At5g38930 (Germin-like protein subfamily 1 member 10) in Arabidopsis thaliana [Q9FMA9]

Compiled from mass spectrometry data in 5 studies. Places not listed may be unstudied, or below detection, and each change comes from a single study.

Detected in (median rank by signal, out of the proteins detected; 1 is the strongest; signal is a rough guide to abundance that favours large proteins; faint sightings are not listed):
- root; no. 1900 of 4700 (2 studies, 1300 to 2500)
- whole plant; no. 3200 of 7500 (2 studies, 2700 to 3800)
- seedling; no. 3600 of 6800 (1 study)